# Mus musculus Nfkb1, Nuclear factor NF-kappa-B p105 subunit (entries 1 to 158 of 316)

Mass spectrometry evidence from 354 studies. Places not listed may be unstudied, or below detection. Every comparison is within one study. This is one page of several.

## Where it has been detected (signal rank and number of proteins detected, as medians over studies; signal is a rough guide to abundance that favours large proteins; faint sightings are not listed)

lymph node T cells; rank 220 of 7000 (1 study)
activated splenocytes; rank 370 of 5000 (1 study)
Th2 cells; rank 520 of 7200 (2 studies, 95 to 950)
activated B cells; rank 550 of 7800 (2 studies, 330 to 770)
Ba/F3 cells; rank 480 of 5700 (1 study)
cytotoxic T cells; rank 610 of 6600 (5 studies, 500 to 680)
B cells; rank 640 of 6000 (3 studies, 230 to 710)
activated CD4+ T cells; rank 580 of 4600 (2 studies, 550 to 620)
Th17 cells; rank 600 of 4600 (2 studies, 600 to 610)
ML-1 cells; rank 760 of 7000 (1 study)
spleen B cells; rank 810 of 5900 (2 studies, 760 to 850)
dorsal root ganglion macrophages; rank 460 of 1900 (1 study)
CD8+ T cells; rank 870 of 6500 (15 studies, middle half 540 to 1100)
MutuDC cells; rank 960 of 6400 (1 study)
CD4+ T cells; rank 1000 of 6100 (9 studies, middle half 590 to 1100)
T-cell blasts; rank 820 of 4100 (1 study)
E0771 cells; rank 1000 of 6000 (1 study)
T cells; rank 1000 of 6100 (3 studies, 780 to 1700)
liver sinusoidal endothelial cells; rank 1100 of 6500 (1 study)
peritoneal mast cells; rank 980 of 4700 (1 study)
activated T cells; rank 700 of 2300 (1 study)
bone marrow monocytes; rank 980 of 4100 (1 study)
bone marrow-derived dendritic cells; rank 900 of 3200 (1 study)
spleen T cells; rank 940 of 3300 (1 study)
induced regulatory T cells; rank 1000 of 3800 (1 study)
peritoneal exudate cells; rank 1200 of 4700 (1 study)
natural killer cells; rank 1100 of 4600 (2 studies, 750 to 1500)
naive CD4+ T cells; rank 1000 of 3800 (3 studies, 850 to 1500)
spinal cord macrophages; rank 1600 of 8400 (1 study)
MH22a cells; rank 1400 of 6300 (1 study)
spleen; rank 1400 of 6300 (12 studies, middle half 1100 to 2400)
liver endothelial cells; rank 1100 of 4100 (1 study)
lung neutrophils; rank 1100 of 4000 (2 studies, 1000 to 1300)
cortical thymic epithelial cells; rank 1000 of 2900 (1 study)
naive CD8+ T cells; rank 1300 of 4700 (2 studies, 1100 to 1500)
preosteoclasts; rank 1400 of 5600 (1 study)
AML cells; rank 1500 of 5600 (1 study)
blood progenitor cells; rank 1800 of 8300 (1 study)
bone marrow-derived macrophages; rank 1500 of 5600 (10 studies, middle half 1000 to 2100)
spinal cord neural stem cells; rank 1500 of 5400 (1 study)
mIMCD-3 cells; rank 1500 of 5100 (2 studies, 1000 to 1900)
marginal zone B cells; rank 1500 of 4900 (1 study)
splenic marginal zone B cells; rank 1500 of 4900 (1 study)
thymus; rank 1900 of 7800 (3 studies, 1500 to 2300)
splenic CD4+ T cells; rank 870 of 1700 (1 study)
γδT17 cells; rank 1700 of 6100 (1 study)
thoracic aorta; rank 1900 of 7900 (1 study)
tendon; rank 1300 of 3600 (1 study)
B16 cells; rank 1600 of 5600 (1 study)
LLC cells; rank 1600 of 5500 (1 study)
podocytes; rank 1600 of 5500 (2 studies, 1600 to 1700)
calvarial osteoblasts; rank 1600 of 4800 (1 study)
bone marrow neutrophils; rank 1500 of 4000 (3 studies, 1400 to 1700)
mammary tumor cells; rank 1200 of 2700 (1 study)
alveolar macrophages; rank 1500 of 4000 (1 study)
lineage-negative bone marrow cells; rank 1500 of 4000 (1 study)
pericytes; rank 1700 of 5000 (1 study)
cultured microglia; rank 2000 of 7000 (1 study)
AML12 cells; rank 1900 of 5800 (2 studies, 1300 to 2500)
forebrain; rank 2100 of 7600 (1 study)
lung tumor; rank 1800 of 5500 (1 study)
glomerular endothelial cells; rank 1600 of 4000 (1 study)
liver-recruited macrophages; rank 1700 of 4600 (1 study)
RAW264.7 cells; rank 1800 of 5300 (3 studies, 1600 to 2300)
lung; rank 1900 of 5800 (17 studies, middle half 1600 to 2100)
lung fibroblasts; rank 2100 of 7100 (1 study)
colon (Mus musculus with Citrobacter rodentium); rank 1800 of 4700 (1 study)
colon epithelium (Mus musculus with Citrobacter rodentium); rank 2000 of 6300 (1 study)
fetal liver HSPCs; rank 1600 of 3800 (1 study)
immortalized bone marrow-derived macrophages; rank 1800 of 4800 (4 studies, 1400 to 3800)
colon epithelial cells; rank 2200 of 6800 (3 studies, 1500 to 2600)
LM3 cells; rank 2000 of 5800 (1 study)
subcutaneous adipose tissue; rank 2100 of 6200 (2 studies, 2000 to 2200)
blood myeloid cells; rank 2100 of 6000 (1 study)
cortical astrocytes; rank 2200 of 6500 (1 study)
glomeruli; rank 2700 of 9700 (1 study)
mesangial cells; rank 1600 of 3500 (1 study)
kidney medullary cells; rank 1800 of 4200 (1 study)
bone marrow pro/pre-B cells; rank 1800 of 4200 (1 study)
N9 microglia; rank 2200 of 6300 (1 study)
J774A.1 cells; rank 2100 of 5900 (1 study)
type II pneumocytes; rank 1100 of 1600 (1 study)
visceral adipose tissue; rank 2300 of 6300 (2 studies, 1900 to 2600)
preMegE bone marrow progenitors; rank 2000 of 4200 (1 study)
diaphragm; rank 2400 of 6100 (1 study)
microglia; rank 2400 of 6100 (8 studies, middle half 2000 to 2800)
posterior presomitic mesoderm; rank 2600 of 7400 (1 study)
fibroblasts; rank 2500 of 6400 (2 studies, 2300 to 2600)
bone marrow inflammatory monocytes; rank 2500 of 6700 (1 study)
aortic root; rank 1500 of 2400 (1 study)
peritoneal macrophages; rank 2600 of 6800 (1 study)
iKras PDAC cells; rank 2200 of 5100 (1 study)
gonadal white adipocytes; rank 2700 of 7600 (1 study)
heart left ventricle; rank 2200 of 5000 (3 studies, 2100 to 2600)
bEnd.3 cells; rank 2300 of 5300 (2 studies)
cecum; rank 2100 of 4200 (1 study)
cancer-associated fibroblasts; rank 2400 of 5500 (1 study)
small cell lung cancer cells; rank 2400 of 5700 (1 study)
colon; rank 2800 of 7500 (5 studies, 2400 to 3600)
embryonic fibroblasts; rank 2600 of 6400 (17 studies, middle half 2100 to 3600)
muscle stem cells; rank 2500 of 5900 (2 studies, 1900 to 3000)
Hoxb8-derived neutrophils; rank 2000 of 3900 (1 study)
synovial fluid cells; rank 1800 of 3100 (1 study)
CLU177 cells; rank 2100 of 4100 (1 study)
muscle-tendon junction; rank 1900 of 3400 (1 study)
skin; rank 2500 of 5400 (2 studies, 1200 to 3700)
anterior presomitic mesoderm; rank 2900 of 7500 (1 study)
blood basophils; rank 2100 of 3700 (1 study)
Hoxb8-derived macrophages; rank 2400 of 5100 (2 studies, 2400 to 2500)
Hepa 1-6 cells; rank 3000 of 7800 (1 study)
primary myoblasts; rank 2600 of 6000 (1 study)
splenic red pulp macrophages; rank 2800 of 6400 (1 study)
calvaria; rank 2300 of 4600 (1 study)
somites; rank 3000 of 7500 (1 study)
NIH-3T3 cells; rank 2400 of 4900 (7 studies, 1600 to 3600)
C2C12 cells; rank 2700 of 6100 (2 studies, 2500 to 3000)
bone marrow; rank 3100 of 7600 (2 studies, 2800 to 3300)
IMG microglial cells; rank 3100 of 7700 (2 studies, 3000 to 3200)
epididymal white adipose tissue; rank 2800 of 6200 (3 studies, 2700 to 3100)
brown adipose tissue; rank 2800 of 6100 (3 studies, 2500 to 2900)
GT1-7 cells; rank 2200 of 3700 (1 study)
B16-F10 cells; rank 3100 of 7400 (1 study)
kidney glomerulus; rank 3400 of 8800 (1 study)
NSC-34 cells; rank 2900 of 6300 (1 study)
ileum; rank 2900 of 6100 (1 study)
subcutaneous white adipose tissue; rank 2900 of 6100 (3 studies, 2600 to 3900)
sciatic nerve; rank 2700 of 5500 (6 studies, 1800 to 3400)
immortalized macrophages; rank 2600 of 4900 (1 study)
nucleus pulposus; rank 2400 of 4300 (1 study)
small intestine; rank 2900 of 6000 (2 studies, 2800 to 3000)
peripheral nerve; rank 2000 of 2900 (1 study)
testis; rank 3700 of 9600 (2 studies, 2500 to 4800)
left ventricle; rank 2600 of 4900 (1 study)
ovary; rank 3100 of 6900 (2 studies, 2000 to 4300)
paw skin; rank 3200 of 6900 (2 studies, 2600 to 3700)
glomerulus; rank 2700 of 5100 (4 studies, 2300 to 3200)
BMA3.1A7 cells; rank 2800 of 5500 (1 study)
mast cells; rank 3200 of 6600 (1 study)
forearm bone; rank 3100 of 6400 (1 study)
preCFU-E bone marrow progenitors; rank 2600 of 4400 (1 study)
right atrium; rank 2900 of 5500 (2 studies, 2600 to 3200)
right ventricle; rank 2800 of 5100 (1 study)
brain endothelial cells; rank 3000 of 5500 (3 studies, 640 to 3000)
heart; rank 2700 of 4500 (9 studies, middle half 2200 to 3000)
pancreatic islets; rank 3100 of 5900 (3 studies, 2900 to 3500)
jejunum; rank 3000 of 5400 (3 studies, 1800 to 3900)
liver; rank 3300 of 6400 (29 studies, middle half 2800 to 3900)
left atrium; rank 3000 of 5300 (2 studies, 2600 to 3300)
cardiac outflow tract; rank 3200 of 6200 (1 study)
C2C12 myotubes; rank 3000 of 5400 (2 studies, 1800 to 4200)
cardiomyocytes; rank 3100 of 5800 (2 studies, 2900 to 3300)
gastruloids; rank 3100 of 5500 (1 study)
gastric epithelial cells; rank 2700 of 4400 (1 study)
intestinal epithelial cells; rank 3500 of 7300 (1 study)
femur; rank 3300 of 6200 (1 study)
distal colon; rank 3200 of 6000 (1 study)
macrophages; rank 3100 of 5500 (2 studies, 2700 to 3500)
stomach; rank 3700 of 7700 (3 studies, 3000 to 3900)